# Homo sapiens EXPH5 (Exophilin-5)

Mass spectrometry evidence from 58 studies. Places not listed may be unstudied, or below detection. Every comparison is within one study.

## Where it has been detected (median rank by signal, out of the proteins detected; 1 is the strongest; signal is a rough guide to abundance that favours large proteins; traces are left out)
* ABC-1 cells — no. 300 of 3300 (1 study)
* NCI-H292 cells — no. 920 of 6000 (1 study)
* SW1990 cells — no. 2200 of 7000 (1 study)
* 1321N1 cells — no. 3000 of 11000 (1 study)
* esophagus — no. 2200 of 6000 (1 study)
* heart left ventricle — no. 1600 of 2500 (1 study)
* keratinocytes — no. 2100 of 3800 (1 study)
* pancreatic cancer cells — no. 2800 of 6300 (1 study)
* MDA-MB-468 cells — no. 3900 of 11000 (1 study)
* Jurkat cells — no. 3300 of 7600 (2 studies, 1800 to 4800)
* prostate cancer organoids — no. 3200 of 7100 (1 study)
* SU.86.86 cells — no. 3500 of 7900 (1 study)
* LS180 cells — no. 4300 of 11000 (1 study)
* Panc 10.05 cells — no. 3000 of 5500 (1 study)
* H441 cells — no. 3600 of 7600 (3 studies, 1300 to 5000)
* A375 cells — no. 3800 of 7900 (2 studies, 2900 to 4700)
* prostate cancer cells — no. 4000 of 8400 (2 studies, 3500 to 4500)
* SNU-C5 cells (Homo sapiens with Escherichia coli) — no. 4200 of 9100 (1 study)
* SNU-C5 cells — no. 4000 of 8000 (1 study)
* TT cells — no. 4300 of 8100 (1 study)
* AsPC-1 cells — no. 4000 of 6700 (1 study)
* LNCaP cells — no. 4700 of 8800 (1 study)
* head and neck squamous cell carcinoma tumor — no. 4800 of 9200 (1 study)
* HCT116 cells — no. 4700 of 8800 (4 studies, 3600 to 6200)
* HaCaT cells — no. 4600 of 8400 (3 studies, 3800 to 6400)
* HaCaT cells (Homo sapiens with Human alphaherpesvirus 1) — no. 3900 of 5800 (1 study)
* HPAC cells — no. 4100 of 6100 (1 study)
* gastric cancer cell lines — no. 4600 of 7500 (1 study)
* colon organoids — no. 4500 of 6800 (1 study)
* HT-29 cells — no. 5200 of 9100 (3 studies, 3100 to 6300)
* PC-3 cells — no. 5300 of 9000 (1 study)
* iPSC-derived retinal pigment epithelium — no. 4800 of 7600 (1 study)
* colon goblet cells — no. 4600 of 6800 (1 study)
* KYSE-270 cells — no. 5200 of 8300 (1 study)
* cultured breast cell line — no. 4800 of 6900 (1 study)
* 22Rv1 cells — no. 5000 of 7300 (1 study)
* NCI-H660 cells — no. 5700 of 9500 (1 study)
* SK-MEL-28 cells — no. 6200 of 11000 (1 study)
* LS1034 cells — no. 5300 of 7900 (1 study)
* BT-20 cells — no. 5400 of 8100 (1 study)
* HEK293 cells — no. 6600 of 11000 (1 study)
* colorectal tumor — no. 6600 of 10000 (1 study)
* MDA-MB-231 cells — no. 6400 of 9400 (1 study)

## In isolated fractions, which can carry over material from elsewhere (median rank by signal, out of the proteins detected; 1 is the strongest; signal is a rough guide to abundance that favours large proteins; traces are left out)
* seminal plasma, extracellular vesicles — no. 590 of 2200 (1 study)

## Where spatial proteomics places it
* mitochondrion — NCI-H1568 cells
* centrosome — HEK293 cells

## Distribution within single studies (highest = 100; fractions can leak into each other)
* esophagus cancer cell lines 100, large intestine cancer cell lines 57, urinary tract cancer cells 51, breast cancer cell lines 35, down to kidney cancer cell lines 10
* ABC-1 cells 100, PC-3 cells 11
* SK-BR-3 cells 100, HCC70 cells 70, HCC1954 cells 60, HCC1937 cells 47, down to BT-549 cells 25
* T47D cells 100, HCC1143 cells 87, HCC38 cells 67, HCC1419 cells 60, down to MDA-MB-157 cells 36
* HT-29 cells 100, induced pluripotent stem cells 18, RKO cells 15
* SU.86.86 cells 100, TT cells 62, KYSE-270 cells 32
* SW1990 cells 100, Panc 10.05 cells 49, AsPC-1 cells 29, HPAC cells 26

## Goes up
* human induced pluripotent stem cells differentiated into keratinocytes in culture; day 17 of differentiation vs day 0: quantified only in Day 17 (n=5)
* human induced pluripotent stem cells differentiated into keratinocytes in culture; passage 0 vs day 17 of differentiation: 1.9× (n=5)
* patient-derived organoids from metastatic prostate cancer (line B110L); olaparib plus abiraterone vs olaparib alone (24 h): 2× (n=2)

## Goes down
* human HCC827 lung adenocarcinoma cells; gefitinib-resistant HCC827/GR vs parental HCC827: quantified only in HCC827 parental (n=3)
* human HCT-116 colon cancer cells; CB039 (24 h) vs DMSO: 1.6× (n=4)
* human HEK cells with inducible His-tagged SPG7; doxycycline-induced SPG7 E409Q vs uninduced (DMSO): 2.2× (n=5)
* human hiPSC-derived Ngn2-induced neurons vs human hiPSCs; Ngn2-induced neurons (18 days) vs hiPSCs: 110× (n=2)
* laser-microdissected inner epidermis (excluding stratum corneum) of human skin biopsies; lesional vs non-lesional skin of psoriasis patients: 1.6× (n=8)
* laser-microdissected inner epidermis (excluding stratum corneum) of human skin biopsies; lesional psoriasis skin vs healthy control skin: 1.8× (n=8)
* human SW1222 colorectal cancer cells; hypoxia vs normoxia, both at pH 6.4: 2× (n=3)
* human SW1222 colorectal cancer cells; acidic pH 6.4 vs pH 7.4, both in hypoxia: 1.6× (n=3)
* human VCaP prostate cancer cells after 2 days in hormone-deprived medium; 1 nM R1881 for 14 h vs DMSO: 2.8× (n=3)

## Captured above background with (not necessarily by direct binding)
* streptavidin pull-downs of biotinylated proteins from human HEK293 T-REx cells expressing miniTurboID-V5; PRICKLE3 miniTurboID vs miniTurboID alone: 4.9× (n=5)
* streptavidin pull-downs of newly synthesized extracellular matrix proteins from human NCI-H358 lung carcinoma cell tumoroids; Ac4GalNAz-labelled pull-down vs vehicle (DMSO) pull-down: quantified only in tumoroid Ac4GalNAz (n=4)

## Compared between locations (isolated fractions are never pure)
* Homo sapiens; HT-29 cells vs iPSCs: 5.4× higher (n=3)

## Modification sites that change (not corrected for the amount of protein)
* S1001 and/or S1008 phosphorylation (Q8NEV8): human BL-2 Burkitt lymphoma cells; 30 min anti-IgM stimulation vs unstimulated, both with DMSO solvent: 2.1× higher (n=2)
* S1074 phosphorylation (Q8NEV8): human NCI-H358 lung cancer cells; MRTX1257 (24 h) vs DMSO: 1.5× lower (n=4)
* S1074 phosphorylation (Q8NEV8): human SW-480 colorectal adenocarcinoma cells; LB-100 (4 µM, 12 h) vs untreated: 2.2× lower (n=4)
* S1124 phosphorylation (Q8NEV8): human BT-474 cells; 10% serum (10 min) vs untreated: 2.3× lower (n=4)
* S1124 phosphorylation (Q8NEV8): human HaCaT cells; 10% serum (10 min) vs untreated: 2.7× higher (n=4)
* S1162 phosphorylation (Q8NEV8): human DLD-1 cells; 10% serum (10 min) vs untreated: 5× higher (n=4)
* S1162 phosphorylation (Q8NEV8): human HCT116 cells; Salmonella infection (30 min) vs uninfected: 2.4× higher (n=3)
* S1162 phosphorylation (Q8NEV8): human HCT116 cells; Salmonella infection (2 h) vs uninfected: 1.7× higher (n=3)
* S1238 phosphorylation (Q8NEV8): human BT-474 cells; 10% serum (10 min) vs untreated: 48× lower (n=4)
* S1349 phosphorylation (Q8NEV8): human BT-474 cells; 10% serum (10 min) vs untreated: 6× lower (n=4)
* S1349 phosphorylation (Q8NEV8): human DLD-1 cells; 10% serum (10 min) vs untreated: 3.4× lower (n=4)
* S1443 phosphorylation (Q8NEV8): human HaCaT cells; 10% serum (10 min) vs untreated: 4.6× lower (n=4)
* S1444 phosphorylation (Q8NEV8): human NCI-H358 lung cancer cells; MRTX1257 (24 h) vs DMSO: 1.4× lower (n=4)
* S1444 phosphorylation (Q8NEV8): human SW-480 colorectal adenocarcinoma cells; LB-100 (4 µM, 12 h) vs untreated: 1.9× higher (n=4)
* S1505 phosphorylation (Q8NEV8): human DLD-1 cells; 10% serum (10 min) vs untreated: 2× lower (n=4)
* S1709 phosphorylation (Q8NEV8): human NCI-H358 lung cancer cells; MRTX1257 (24 h) vs DMSO: 1.5× lower (n=4)
* S171 phosphorylation (Q8NEV8): human SW-480 colorectal adenocarcinoma cells; LB-100 (4 µM, 12 h) vs untreated: 2.4× higher (n=4)
* S1753 phosphorylation (Q8NEV8): human hepatocellular carcinoma cells, phosphopeptide-enriched; glucagon vs vehicle: 1.8× higher (n=4)
* S1767 and/or S1768 phosphorylation (Q8NEV8): human HCT116 cells; Salmonella infection (30 min) vs uninfected: 2.7× lower (n=3)
* S1767 and/or S1768 phosphorylation (Q8NEV8): human HCT116 cells; Salmonella infection (2 h) vs uninfected: 2.7× lower (n=3)
* S1768 phosphorylation (Q8NEV8): human HaCaT cells; 10% serum (10 min) vs untreated: 1.8× lower (n=4)
* S1821 phosphorylation (Q8NEV8): human 5637 bladder cancer cells; hypoxia and glucose deprivation vs normoxia and glucose-replete: 2.3× lower (n=3)
* S1821 phosphorylation (Q8NEV8): human HaCaT cells; 10% serum (10 min) vs untreated: 2.5× higher (n=4)
* S341 phosphorylation (Q8NEV8): human OVCAR5 ovarian cancer cells; cisplatin for 24 h vs untreated, V5-CT45 cells: 2× higher (n=4)
* S604 phosphorylation (Q8NEV8): human OVCAR5 ovarian cancer cells; cisplatin for 24 h vs untreated, V5 control cells: quantified only in V5 cisplatin 24h (n=4)
* S643 phosphorylation (Q8NEV8): human BT-474 cells; 10% serum (10 min) vs untreated: 2.1× higher (n=4)
* S706 phosphorylation (Q8NEV8): human OVCAR5 ovarian cancer cells; cisplatin for 24 h vs untreated, V5-CT45 cells: 2× lower (n=4)
* S738 phosphorylation (Q8NEV8): human HaCaT cells; 10% serum (10 min) vs untreated: 55× higher (n=4)
* S876 phosphorylation (Q8NEV8): human BT-474 cells; 10% serum (10 min) vs untreated: 11× lower (n=4)
* S888 phosphorylation (Q8NEV8): human BT-474 cells; 10% serum (10 min) vs untreated: 28× lower (n=4)
* S948 phosphorylation (Q8NEV8): human HaCaT cells; 10% serum (10 min) vs untreated: 3.6× lower (n=4)
* S991 phosphorylation (Q8NEV8): human BT-474 cells; 10% serum (10 min) vs untreated: 4.6× lower (n=4)
* T1021 phosphorylation (Q8NEV8): human HaCaT cells; 10% serum (10 min) vs untreated: 2.6× higher (n=4)
* T279 phosphorylation (Q8NEV8): human HaCaT cells; 10% serum (10 min) vs untreated: 3.2× lower (n=4)
* T348 phosphorylation (Q8NEV8): human HaCaT cells; 10% serum (10 min) vs untreated: 2.7× higher (n=4)
* T465 phosphorylation (Q8NEV8): human HaCaT cells; 10% serum (10 min) vs untreated: 1.7× higher (n=4)